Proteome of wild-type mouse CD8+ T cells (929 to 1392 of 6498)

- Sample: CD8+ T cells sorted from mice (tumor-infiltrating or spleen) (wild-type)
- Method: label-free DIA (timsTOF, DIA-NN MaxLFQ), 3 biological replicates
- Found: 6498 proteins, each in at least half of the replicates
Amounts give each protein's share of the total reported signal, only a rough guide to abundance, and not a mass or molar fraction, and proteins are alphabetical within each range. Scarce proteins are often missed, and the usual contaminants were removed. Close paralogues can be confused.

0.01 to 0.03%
- Aak1 (AP2-associated protein kinase 1)
- Abcb6 (ATP-binding cassette sub-family B member 6)
- Abce1 (ATP-binding cassette sub-family E member 1)
- Abcf1 (ATP-binding cassette sub-family F member 1)
- Abcf2 (ATP-binding cassette sub-family F member 2)
- Ablim1 (Actin-binding LIM protein 1)
- Acaa1a (3-ketoacyl-CoA thiolase A, peroxisomal)
- Acad9 (Complex I assembly factor ACAD9, mitochondrial)
- Acadvl (Very long-chain specific acyl-CoA dehydrogenase, mitochondrial)
- Acap1 (Arf-GAP with coiled-coil, ANK repeat and PH domain-containing protein 1)
- Acly (ATP-citrate synthase)
- Acot7 (Cytosolic acyl coenzyme A thioester hydrolase)
- Acot9 (Acyl-coenzyme A thioesterase 9, mitochondrial)
- Acp6 (Lysophosphatidic acid phosphatase type 6)
- Acss2 (Acetyl-coenzyme A synthetase, cytoplasmic)
- Actr1a (Alpha-centractin)
- Adprs (ADP-ribosylhydrolase ARH3)
- Afg2a (ATPase family gene 2 protein homolog A)
- Agfg1 (Arf-GAP domain and FG repeat-containing protein 1)
- Agk (Acylglycerol kinase, mitochondrial)
- Ago2 (Protein argonaute-2)
- Ahcyl1 (S-adenosylhomocysteine hydrolase-like protein 1)
- Aifm1 (Apoptosis-inducing factor 1, mitochondrial)
- Aimp1 (Aminoacyl tRNA synthase complex-interacting multifunctional protein 1)
- Ak3 (GTP:AMP phosphotransferase AK3, mitochondrial)
- Akap13 (A-kinase anchor protein 13)
- Alb (Albumin)
- Aldh18a1 (Delta-1-pyrroline-5-carboxylate synthase)
- Ankrd44 (Serine/threonine-protein phosphatase 6 regulatory ankyrin repeat subunit B)
- Ap1b1 (AP-1 complex subunit beta-1)
- Ap1m1 (AP-1 complex subunit mu-1)
- Ap2b1 (AP-2 complex subunit beta)
- Ap2m1 (AP-2 complex subunit mu)
- Apeh (Acylamino-acid-releasing enzyme)
- Apmap (Adipocyte plasma membrane-associated protein)
- Arcn1 (Coatomer subunit delta)
- Arhgap4 (Rho GTPase activating protein 4)
- Armc10 (Armadillo repeat-containing protein 10)
- Arrb2 (Beta-arrestin-2)
- Atl3 (Atlastin-3)
- Atp1b1 (Sodium/potassium-transporting ATPase subunit beta-1)
- Atp6v1a (V-type proton ATPase catalytic subunit A)
- Baz1b (Tyrosine-protein kinase BAZ1B)
- Bcl2 (Apoptosis regulator Bcl-2)
- Bcl9 (B-cell CLL/lymphoma 9 protein)
- Bclaf1 (Bcl-2-associated transcription factor 1)
- Bin1 (Myc box-dependent-interacting protein 1)
- Bles03 (UPF0696 protein C11orf68 homolog)
- Blvra (Biliverdin reductase A)
- Bzw1 (eIF5-mimic protein 2)
- Cab39 (Calcium-binding protein 39)
- Cad (Multifunctional protein CAD)
- Camk2g (Calcium/calmodulin-dependent protein kinase type II subunit gamma)
- Caprin1 (Caprin-1)
- Casp8 (Caspase-8)
- Cat (Catalase)
- Cbx1 (Chromobox protein homolog 1)
- Cbx5 (Chromobox protein homolog 5)
- Ccar1 (Cell division cycle and apoptosis regulator protein 1)
- Ccar2 (Cell cycle and apoptosis regulator protein 2)
- Cd2 (T-cell surface antigen CD2)
- Cd3e (T-cell surface glycoprotein CD3 epsilon chain)
- Cdc5l (Cell division cycle 5-like protein)
- Cdkn1b (Cyclin-dependent kinase inhibitor 1B)
- Cds2 (Phosphatidate cytidylyltransferase 2)
- Celf2 (CUGBP Elav-like family member 2)
- Cggbp1 (CGG triplet repeat-binding protein 1)
- Chmp1b2 (Charged multivesicular body protein 1B2)
- Cisd1 (CDGSH iron-sulfur domain-containing protein 1)
- Ckap5 (Cytoskeleton-associated protein 5)
- Cnpy2 (Protein canopy homolog 2)
- Copb2 (Coatomer subunit beta')
- Copg1 (Coatomer subunit gamma-1)
- Cops2 (COP9 signalosome complex subunit 2)
- Cops3 (COP9 signalosome complex subunit 3)
- Cpne3 (Copine-3)
- Cpsf1 (Cleavage and polyadenylation specificity factor subunit 1)
- Cpsf6 (Cleavage and polyadenylation specificity factor subunit 6)
- Cpsf7 (Cleavage and polyadenylation specificity factor subunit 7)
- Crkl (Crk-like protein)
- Csnk2a1 (Casein kinase II subunit alpha)
- Csnk2b (Casein kinase II subunit beta)
- Cstf2 (Cleavage stimulation factor subunit 2)
- Cstf3 (Cleavage stimulation factor subunit 3)
- Ctps2 (CTP synthase 2)
- Ctsa (Lysosomal protective protein)
- Ctsc (Dipeptidyl peptidase 1)
- Cyth3 (Cytohesin-3)
- Dapl1 (Death-associated protein-like 1)
- Dbi (Acyl-CoA-binding protein)
- Dcaf1 (DDB1- and CUL4-associated factor 1)
- Dctn2 (Dynactin subunit 2)
- Dcun1d1 (DCN1-like protein 1)
- Ddx1 (ATP-dependent RNA helicase DDX1)
- Ddx18 (ATP-dependent RNA helicase DDX18)
- Ddx46 (Probable ATP-dependent RNA helicase DDX46)
- Ddx50 (ATP-dependent RNA helicase DDX50)
- Denr (Density-regulated protein)
- Derl1 (Derlin-1)
- Dffb (DNA fragmentation factor subunit beta)
- Dhdh (Trans-1,2-dihydrobenzene-1,2-diol dehydrogenase)
- Dhrs7b (Dehydrogenase/reductase SDR family member 7B)
- Diaph1 (Protein diaphanous homolog 1)
- Dis3 (Exosome complex exonuclease RRP44)
- Dnajb1 (DnaJ homolog subfamily B member 1)
- Dnajb11 (DnaJ homolog subfamily B member 11)
- Dnajc7 (DnaJ homolog subfamily C member 7)
- Dnpep (Aspartyl aminopeptidase)
- Dnttip2 (Deoxynucleotidyltransferase terminal-interacting protein 2)
- Dock10 (Dedicator of cytokinesis protein 10)
- Dock11 (Dedicator of cytokinesis protein 11)
- Dock8 (Dedicator of cytokinesis protein 8)
- Dpm1 (Dolichol-phosphate mannosyltransferase subunit 1)
- Dr1 (Protein Dr1)
- Dtd1 (D-aminoacyl-tRNA deacylase 1)
- Dync1i2 (Cytoplasmic dynein 1 intermediate chain 2)
- Edf1 (Endothelial differentiation-related factor 1)
- Efl1 (Elongation factor-like GTPase 1)
- Eif1ax (Eukaryotic translation initiation factor 1A, X-chromosomal)
- Eif2s2 (Eukaryotic translation initiation factor 2 subunit 2)
- Eif2s3x (Eukaryotic translation initiation factor 2 subunit 3, X-linked)
- Eif3g (Eukaryotic translation initiation factor 3 subunit G)
- Eif3k (Eukaryotic translation initiation factor 3 subunit K)
- Eif4b (Eukaryotic translation initiation factor 4B)
- Eif4e (Eukaryotic translation initiation factor 4E)
- Eif4g1 (Eukaryotic translation initiation factor 4 gamma 1)
- Eif4g2 (Eukaryotic translation initiation factor 4 gamma 2)
- Elf1 (ETS-related transcription factor Elf-1)
- Elf2 (ETS-related transcription factor Elf-2)
- Eloc (Elongin-C)
- Emb (Embigin)
- Emd (Emerin)
- Emg1 (Ribosomal RNA small subunit methyltransferase NEP1)
- Ephx1 (Epoxide hydrolase 1)
- Erp29 (Endoplasmic reticulum resident protein 29)
- Esyt2 (Extended synaptotagmin-2)
- Etfdh (Electron transfer flavoprotein-ubiquinone oxidoreductase, mitochondrial)
- Exosc10 (Exosome complex component 10)
- Exosc2 (Exosome complex component RRP4)
- Exosc6 (Exosome complex component MTR3)
- Exosc8 (Exosome complex component RRP43)
- Exosc9 (Exosome complex component RRP45)
- Fam162a (Protein FAM162A)
- Fam98b (Protein FAM98B)
- Farsa (Phenylalanine--tRNA ligase alpha subunit)
- Fdxr (NADPH:adrenodoxin oxidoreductase, mitochondrial)
- Fip1l1 (Pre-mRNA 3'-end-processing factor FIP1)
- Fis1 (Mitochondrial fission 1 protein)
- Fkbp2 (Peptidyl-prolyl cis-trans isomerase FKBP2)
- Fnbp1 (Formin-binding protein 1)
- Ftl1 (Ferritin light chain 1)
- G6pdx (Glucose-6-phosphate 1-dehydrogenase X)
- Galk1 (Galactokinase)
- Gars1 (Glycine--tRNA ligase)
- Gart (Trifunctional purine biosynthetic protein adenosine-3)
- Gatad2b (Transcriptional repressor p66-beta)
- Gbp9 (Guanylate-binding protein 9)
- Gdi1 (Rab GDP dissociation inhibitor alpha)
- Get3 (ATPase GET3)
- Gfus (GDP-L-fucose synthase)
- Ggct (Gamma-glutamylcyclotransferase)
- Ghitm (Growth hormone-inducible transmembrane protein)
- Gimap9 (GTPase IMAP family member 9)
- Git2 (ARF GTPase-activating protein GIT2)
- Glrx3 (Glutaredoxin-3)
- Gna13 (Guanine nucleotide-binding protein subunit alpha-13)
- Gnas (Guanine nucleotide-binding protein G(s) subunit alpha isoforms XLas)
- Gnpda1 (Glucosamine-6-phosphate deaminase 1)
- Gpd1l (Glycerol-3-phosphate dehydrogenase 1-like protein)
- Gps1 (COP9 signalosome complex subunit 1)
- Gpx4 (Phospholipid hydroperoxide glutathione peroxidase GPX4)
- Grk2 (Beta-adrenergic receptor kinase 1)
- Gspt1 (Eukaryotic peptide chain release factor GTP-binding subunit ERF3A)
- Gstt2 (Glutathione S-transferase theta-2)
- Gtf2f1 (General transcription factor IIF subunit 1)
- Gtf2i (General transcription factor II-I)
- Gtpbp1 (GTP-binding protein 1)
- H2-Q4 (Histocompatibility 2, Q region locus 4)
- Hacd3 (Very-long-chain (3R)-3-hydroxyacyl-CoA dehydratase 3)
- Hdgfl3 (Hepatoma-derived growth factor-related protein 3)
- Hmgn5 (High mobility group nucleosome-binding domain-containing protein 5)
- Hsd17b11 (Estradiol 17-beta-dehydrogenase 11)
- Hsd17b12 (Very-long-chain 3-oxoacyl-CoA reductase)
- Hspbp1 (Hsp70-binding protein 1)
- Iars2 (Isoleucine--tRNA ligase, mitochondrial)
- Igkc (Immunoglobulin kappa constant)
- Igtp (Immunity-related GTPase family M protein 3)
- Impdh2 (Inosine-5'-monophosphate dehydrogenase 2)
- Ipcef1 (Interactor protein for cytohesin exchange factors 1)
- Ipo5 (Importin-5)
- Isoc1 (Isochorismatase domain-containing protein 1)
- Isyna1 (Inositol-3-phosphate synthase 1)
- Itpa (Inosine triphosphate pyrophosphatase)
- Jpt1 (Jupiter microtubule associated homolog 1)
- Kars1 (Lysine--tRNA ligase)
- Kbtbd11 (Kelch repeat and BTB domain-containing protein 11)
- Kcnab2 (Voltage-gated potassium channel subunit beta-2)
- Klf13 (Krueppel-like factor 13)
- Ktn1 (Kinectin)
- Lamp1 (Lysosome-associated membrane glycoprotein 1)
- Larp1 (La-related protein 1)
- Larp7 (La-related protein 7)
- Lcp2 (Lymphocyte cytosolic protein 2)
- Letm1 (Mitochondrial proton/calcium exchanger protein)
- Lman2 (Vesicular integral-membrane protein VIP36)
- Lpxn (Leupaxin)
- Lrba (Lipopolysaccharide-responsive and beige-like anchor protein)
- Lrpprc (Leucine-rich PPR motif-containing protein, mitochondrial)
- Lrrc47 (Leucine-rich repeat-containing protein 47)
- Lrrfip1 (Leucine-rich repeat flightless-interacting protein 1)
- Lsm4 (U6 snRNA-associated Sm-like protein LSm4)
- Luc7l3 (Luc7-like protein 3)
- Lypla1 (Acyl-protein thioesterase 1)
- Lypla2 (Acyl-protein thioesterase 2)
- Lztfl1 (Leucine zipper transcription factor-like protein 1)
- M6pr (Cation-dependent mannose-6-phosphate receptor)
- Mat2b (Methionine adenosyltransferase 2 subunit beta)
- Mbd2 (Methyl-CpG-binding domain protein 2)
- Mcm2 (DNA replication licensing factor MCM2)
- Mcm3 (DNA replication licensing factor MCM3)
- Mcm4 (DNA replication licensing factor MCM4)
- Mcm5 (DNA replication licensing factor MCM5)
- Mcm6 (DNA replication licensing factor MCM6)
- Mcm7 (DNA replication licensing factor MCM7)
- Mcts1 (Malignant T-cell-amplified sequence 1)
- Mical1 ([F-actin]-monooxygenase MICAL1)
- Mob1b/Mob1a (MOB kinase activator 1B)
- Mob4 (MOB-like protein phocein)
- Mogs (Mannosyl-oligosaccharide glucosidase)
- Mpst (3-mercaptopyruvate sulfurtransferase)
- Mrto4 (mRNA turnover protein 4 homolog)
- Msh2 (DNA mismatch repair protein Msh2)
- Mtch2 (Mitochondrial carrier homolog 2)
- Mtco1 (Cytochrome c oxidase subunit 1)
- Mtrex (Exosome RNA helicase MTR4)
- Napa (Alpha-soluble NSF attachment protein)
- Nasp (Nuclear autoantigenic sperm protein)
- Ncbp1 (Nuclear cap-binding protein subunit 1)
- Nckap1l (Nck-associated protein 1-like)
- Ndufa10 (NADH dehydrogenase [ubiquinone] 1 alpha subcomplex subunit 10, mitochondrial)
- Ndufa12 (NADH dehydrogenase [ubiquinone] 1 alpha subcomplex subunit 12)
- Ndufa2 (NADH dehydrogenase [ubiquinone] 1 alpha subcomplex subunit 2)
- Ndufa7 (NADH dehydrogenase [ubiquinone] 1 alpha subcomplex subunit 7)
- Ndufa9 (NADH dehydrogenase [ubiquinone] 1 alpha subcomplex subunit 9, mitochondrial)
- Ndufaf7 (Protein arginine methyltransferase NDUFAF7, mitochondrial)
- Ndufb10 (NADH dehydrogenase [ubiquinone] 1 beta subcomplex subunit 10)
- Ndufb3 (NADH dehydrogenase [ubiquinone] 1 beta subcomplex subunit 3)
- Ndufb4 (NADH dehydrogenase [ubiquinone] 1 beta subcomplex subunit 4)
- Ndufb6 (NADH dehydrogenase [ubiquinone] 1 beta subcomplex subunit 6)
- Ndufs4 (NADH dehydrogenase [ubiquinone] iron-sulfur protein 4, mitochondrial)
- Ndufs5 (NADH dehydrogenase [ubiquinone] iron-sulfur protein 5)
- Ndufv2 (NADH dehydrogenase [ubiquinone] flavoprotein 2, mitochondrial)
- Nfatc2ip (NFATC2-interacting protein)
- Nfkb1 (Nuclear factor NF-kappa-B p105 subunit)
- Nfrkb (Nuclear factor related to kappa-B-binding protein)
- Nfya (Nuclear transcription factor Y subunit alpha)
- Nipsnap1 (Protein NipSnap homolog 1)
- Nit2 (Omega-amidase NIT2)
- Nmi (N-myc-interactor)
- Nmt1 (Glycylpeptide N-tetradecanoyltransferase 1)
- Nol7 (U3 small nucleolar RNA-associated protein NOL7)
- Nop10 (H/ACA ribonucleoprotein complex subunit 3)
- Npepl1 (Probable aminopeptidase NPEPL1)
- Npm3 (Nucleoplasmin-3)
- Nrf1 (Nuclear respiratory factor 1)
- Nsd3 (Histone-lysine N-methyltransferase NSD3)
- Nsf (Vesicle-fusing ATPase)
- Nsun2 (RNA cytosine C(5)-methyltransferase NSUN2)
- Nub1 (NEDD8 ultimate buster 1)
- Nudcd3 (NudC domain-containing protein 3)
- Nudt5 (ADP-sugar pyrophosphatase)
- Nup107 (Nuclear pore complex protein Nup107)
- Nup155 (Nuclear pore complex protein Nup155)
- Nup160 (Nuclear pore complex protein Nup160)
- Nup205 (Nucleoporin 205)
- Nup214 (Nuclear pore complex protein Nup214)
- Nup54 (Nuclear pore complex protein Nup54)
- Nutf2 (Nuclear transport factor 2)
- Odr4 (Protein odr-4 homolog)
- Otub1 (Ubiquitin thioesterase OTUB1)
- Oxsr1 (Serine/threonine-protein kinase OSR1)
- Padi2 (Protein-arginine deiminase type-2)
- Pak1ip1 (p21-activated protein kinase-interacting protein 1)
- Parp3 (Protein mono-ADP-ribosyltransferase PARP3)
- Pcnp (PEST proteolytic signal-containing nuclear protein)
- Pdap1 (28 kDa heat- and acid-stable phosphoprotein)
- Pdcd11 (Protein RRP5 homolog)
- Pdk1 ([Pyruvate dehydrogenase (acetyl-transferring)] kinase isozyme 1, mitochondrial)
- Pdk3 ([Pyruvate dehydrogenase (acetyl-transferring)] kinase isozyme 3, mitochondrial)
- Pdlim2 (PDZ and LIM domain protein 2)
- Pdlim5 (PDZ and LIM domain protein 5)
- Pds5b (Sister chromatid cohesion protein PDS5 homolog B)
- Pelp1 (Proline-, glutamic acid- and leucine-rich protein 1)
- Pgm1 (Phosphoglucomutase-1)
- Picalm (Phosphatidylinositol-binding clathrin assembly protein)
- Pik3r1 (Phosphatidylinositol 3-kinase regulatory subunit alpha)
- Pin4 (Peptidyl-prolyl cis-trans isomerase NIMA-interacting 4)
- Pld3 (5'-3' exonuclease PLD3)
- Plec (Plectin)
- Plpp6 (Polyisoprenoid diphosphate/phosphate phosphohydrolase PLPP6)
- Plrg1 (Pleiotropic regulator 1)
- Pmm2 (Phosphomannomutase 2)
- Poldip3 (Polymerase delta-interacting protein 3)
- Polr2a (DNA-directed RNA polymerase II subunit RPB1)
- Polr2e (DNA-directed RNA polymerases I, II, and III subunit RPABC1)
- Polr2h (DNA-directed RNA polymerases I, II, and III subunit RPABC3)
- Ppa2 (Inorganic pyrophosphatase 2, mitochondrial)
- Ppie (Peptidyl-prolyl cis-trans isomerase E)
- Ppih (Peptidyl-prolyl cis-trans isomerase H)
- Ppil4 (Peptidyl-prolyl cis-trans isomerase-like 4)
- Ppm1a (Protein phosphatase 1A)
- Ppp1cb (Serine/threonine-protein phosphatase PP1-beta catalytic subunit)
- Ppp1r11 (E3 ubiquitin-protein ligase PPP1R11)
- Ppp1r18 (Phostensin)
- Ppp1r7 (Protein phosphatase 1 regulatory subunit 7)
- Ppp2r2a (Serine/threonine-protein phosphatase 2A 55 kDa regulatory subunit B alpha isoform)
- Ppp2r5a (Serine/threonine-protein phosphatase 2A 56 kDa regulatory subunit alpha isoform)
- Ppp3cb (Serine/threonine-protein phosphatase 2B catalytic subunit beta isoform)
- Prkcq (Protein kinase C theta type)
- Prmt5 (Protein arginine N-methyltransferase 5)
- Prpf31 (U4/U6 small nuclear ribonucleoprotein Prp31)
- Prpf40a (Pre-mRNA-processing factor 40 homolog A)
- Psmc2 (26S proteasome regulatory subunit 7)
- Psmc4 (26S proteasome regulatory subunit 6B)
- Psmc6 (26S proteasome regulatory subunit 10B)
- Psmd1 (26S proteasome non-ATPase regulatory subunit 1)
- Psmd14 (26S proteasome non-ATPase regulatory subunit 14)
- Psmd4 (26S proteasome non-ATPase regulatory subunit 4)
- Psmd8 (26S proteasome non-ATPase regulatory subunit 8)
- Psme3 (Proteasome activator complex subunit 3)
- Psph (Phosphoserine phosphatase)
- Ptk2b (Protein-tyrosine kinase 2-beta)
- Ptpn1 (Tyrosine-protein phosphatase non-receptor type 1)
- Pura (Transcriptional activator protein Pur-alpha)
- Rab14 (Ras-related protein Rab-14)
- Rab4b (Ras-related protein Rab-4B)
- Rab6a (Ras-related protein Rab-6A)
- Rab8b (Ras-related protein Rab-8B)
- Rad21 (Double-strand-break repair protein rad21 homolog)
- Rae1 (mRNA export factor)
- Ranbp2 (E3 SUMO-protein ligase RanBP2)
- Ranbp3 (Ran-binding protein 3)
- Rap1a (Ras-related protein Rap-1A)
- Rap1gds1 (Rap1 GTPase-GDP dissociation stimulator 1)
- Rasgrp2 (RAS guanyl-releasing protein 2)
- Rassf5 (Ras association domain-containing protein 5)
- Raver1 (Ribonucleoprotein PTB-binding 1)
- Rbm17 (Splicing factor 45)
- Rbm25 (RNA-binding protein 25)
- Rdx (Radixin)
- Rigi (Antiviral innate immune response receptor RIG-I)
- Riox2 (Ribosomal oxygenase 2)
- Ripor2 (Rho family-interacting cell polarization regulator 2)
- Rnf20 (E3 ubiquitin-protein ligase BRE1A)
- Rpl7l1 (Large ribosomal subunit protein uL30-like 1)
- Rps27l (Small ribosomal subunit protein eS27-like)
- Rrp12 (RRP12-like protein)
- Rtcb (RNA-splicing ligase RtcB homolog)
- Runx3 (Runt-related transcription factor 3)
- Sae1 (SUMO-activating enzyme subunit 1)
- Samm50 (Sorting and assembly machinery component 50 homolog)
- Sart1 (U4/U6.U5 tri-snRNP-associated protein 1)
- Sart3 (Spliceosome associated factor 3, U4/U6 recycling protein)
- Sash3 (SAM and SH3 domain-containing protein 3)
- Satb1 (DNA-binding protein SATB1)
- Sbds (Ribosome maturation protein SBDS)
- Scaf8 (SR-related and CTD-associated factor 8)
- Scamp3 (Secretory carrier-associated membrane protein 3)
- Scnm1 (Sodium channel modifier 1)
- Sdhc (Succinate dehydrogenase cytochrome b560 subunit, mitochondrial)
- Sdr39u1 (Epimerase family protein SDR39U1)
- Sec23b (Protein transport protein Sec23B)
- Sec24c (SEC24 homolog C, COPII coat complex component)
- Sec31a (Protein transport protein Sec31A)
- Sell (L-selectin)
- Septin11 (Septin-11)
- Septin2 (Septin-2)
- Sf3a2 (Splicing factor 3A subunit 2)
- Sgsh (Heparan N-sulfatase)
- Sh2d1a (SH2 domain-containing protein 1A)
- Sh3gl1 (Endophilin-A2)
- Sin3a (Paired amphipathic helix protein Sin3a)
- Skap1 (Src kinase-associated phosphoprotein 1)
- Skic8 (Superkiller complex protein 8)
- Skp1 (S-phase kinase-associated protein 1)
- Slc16a1 (Monocarboxylate transporter 1)
- Slfn1 (Schlafen family member 1)
- Smarca4 (SWI/SNF-related matrix-associated actin-dependent regulator of chromatin subfamily A member 4)
- Smarca5 (SWI/SNF-related matrix-associated actin-dependent regulator of chromatin subfamily A member 5)
- Smarcb1 (SWI/SNF-related matrix-associated actin-dependent regulator of chromatin subfamily B member 1)
- Smarcd2 (SWI/SNF-related matrix-associated actin-dependent regulator of chromatin subfamily D member 2)
- Smarce1 (SWI/SNF-related matrix-associated actin-dependent regulator of chromatin subfamily E member 1)
- Snrpd3 (Small nuclear ribonucleoprotein Sm D3)
- Snx1 (Sorting nexin-1)
- Snx2 (Sorting nexin-2)
- Srp54 (Signal recognition particle subunit SRP54)
- Srprb (Signal recognition particle receptor subunit beta)
- Srrm1 (Serine/arginine repetitive matrix protein 1)
- Srsf10 (Serine/arginine-rich splicing factor 10)
- Srsf11 (Serine and arginine-rich splicing factor 11)
- Stag2 (Cohesin subunit SA-2)
- Stat5b (Signal transducer and activator of transcription 5B)
- Stoml2 (Stomatin-like protein 2, mitochondrial)
- Strap (Serine-threonine kinase receptor-associated protein)
- Strn (Striatin)
- Sucla2 (Succinate--CoA ligase [ADP-forming] subunit beta, mitochondrial)
- Sugt1 (Protein SGT1 homolog)
- Surf6 (Surfeit locus protein 6)
- Sympk (Symplekin)
- Tapbpl (Tapasin-related protein)
- Tbc1d10c (Carabin)
- Tbcd (Tubulin-specific chaperone D)
- Tbl1xr1 (F-box-like/WD repeat-containing protein TBL1XR1)
- Tcerg1 (Transcription elongation regulator 1)
- Tcf7 (Transcription factor 7)
- Tfam (Transcription factor A, mitochondrial)
- Them6 (Protein THEM6)
- Tiprl (TIP41-like protein)
- Tmem168 (Transmembrane protein 168)
- Tmx1 (Thioredoxin-related transmembrane protein 1)
- Tomm40 (Mitochondrial import receptor subunit TOM40 homolog)
- Tpd52l2 (Tumor protein D54)
- Tpm2 (Tropomyosin beta chain)
- Tpp2 (Tripeptidyl-peptidase 2)
- Tra2a (Transformer-2 protein homolog alpha)
- Trnt1 (CCA tRNA nucleotidyltransferase 1, mitochondrial)
- Tsnax (Translin-associated protein X)
- Tspo (Translocator protein)
- Tspyl1 (Testis-specific Y-encoded-like protein 1)
- Tsr1 (Pre-rRNA-processing protein TSR1 homolog)
- Ttll12 (Tubulin--tyrosine ligase-like protein 12)
- Ttr (Transthyretin)
- Txnl1 (Thioredoxin-like protein 1)
- Txnrd1 (Thioredoxin reductase 1, cytoplasmic)
- U2surp (U2 snRNP-associated SURP motif-containing protein)
- Ube2k (Ubiquitin-conjugating enzyme E2 K)
- Ube2m (NEDD8-conjugating enzyme Ubc12)
- Ubqln2 (Ubiquilin-2)
- Ubxn1 (UBX domain-containing protein 1)
- Uchl3 (Ubiquitin carboxyl-terminal hydrolase isozyme L3)
- Uchl5 (Ubiquitin carboxyl-terminal hydrolase isozyme L5)
- Ucp2 (Dicarboxylate carrier UCP2)
- Ufm1 (Ubiquitin-fold modifier 1)
- Upf1 (Regulator of nonsense transcripts 1)
- Uqcrq (Cytochrome b-c1 complex subunit 8)
- Uso1 (General vesicular transport factor p115)
- Usp14 (Ubiquitin carboxyl-terminal hydrolase 14)
- Usp39 (Ubiquitin carboxyl-terminal hydrolase 39)
- Usp7 (Ubiquitin carboxyl-terminal hydrolase 7)
- Utp15 (U3 small nucleolar RNA-associated protein 15 homolog)
- Utp18 (U3 small nucleolar RNA-associated protein 18 homolog)
- Vps29 (Vacuolar protein sorting-associated protein 29)
- Vps35 (Vacuolar protein sorting-associated protein 35)
- Vps4b (Vacuolar protein sorting-associated protein 4B)
- Vwa5a (von Willebrand factor A domain-containing protein 5A)
- Wasf2 (Actin-binding protein WASF2)
- Wdr82 (WD repeat-containing protein 82)
- Yy1 (Transcriptional repressor protein YY1)
- Zc3h14 (Zinc finger CCCH domain-containing protein 14)
- Zc3hav1 (Zinc finger CCCH-type antiviral protein 1)
- Zmpste24 (CAAX prenyl protease 1 homolog)
- Znf22 (Zinc finger protein 22)
- Znf24 (Zinc finger protein 24)
- Znf593 (Zinc finger protein 593)